## BMP 38:4

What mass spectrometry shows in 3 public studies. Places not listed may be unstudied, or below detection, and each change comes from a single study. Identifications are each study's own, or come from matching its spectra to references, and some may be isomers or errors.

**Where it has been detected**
- BT-549 cells (Homo sapiens) [1 study]
- U2OS cells (Homo sapiens) [1 study]
- entorhinal cortex (Mus musculus) [1 study]
- primary visual cortex (Mus musculus) [1 study]

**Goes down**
- ACSL1 siRNA vs non-targeting siRNA, both with vehicle, in human BT-549 breast cancer cells: 1.6× (n=3)